## Tbca, Tubulin-specific chaperone A, Mesocricetus auratus

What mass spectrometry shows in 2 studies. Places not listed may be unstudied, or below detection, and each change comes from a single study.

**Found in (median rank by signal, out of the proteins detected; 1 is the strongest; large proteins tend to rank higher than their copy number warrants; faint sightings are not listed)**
inferior colliculus — #980 of 5000 (1 study)
BHK-21 cells — #1900 of 7000 (1 study)

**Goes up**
hamster BHK-21 fibroblast cells | 4 °C cold exposure vs 37 °C | 1.4× (n=4)